**At3g09210 plastid transcriptionally active 13 in Arabidopsis thaliana**

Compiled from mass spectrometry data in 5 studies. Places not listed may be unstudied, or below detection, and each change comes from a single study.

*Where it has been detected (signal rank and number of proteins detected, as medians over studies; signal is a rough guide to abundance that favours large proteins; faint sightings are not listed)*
- shoot — rank 1200 of 6100 (2 studies, 160 to 2200)
- seedling — rank 2800 of 4800 (2 studies)

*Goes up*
- clpc1 mutant vs wild type [seedlings of Arabidopsis thaliana Col-0]: 3.3× (n=3)
- 48 h phosphate resupply vs continued phosphate starvation [shoots of Arabidopsis thaliana seedlings]: 17× (n=4)

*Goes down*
- nitrogen starvation vs control with nitrogen [Arabidopsis thaliana Col-0 plants]: 5.2× (n=4)
- nitrogen starvation vs control with nitrogen, in atg5 knockout [Arabidopsis thaliana plants]: quantified only in atg5 control (n=4)
- nitrogen starvation vs control with nitrogen, in atg7 knockout [Arabidopsis thaliana plants]: 8.7× (n=4)
- nitrogen starvation vs control with nitrogen, in atg8 nine-gene mutant [Arabidopsis thaliana plants]: quantified only in atg8 control (n=4)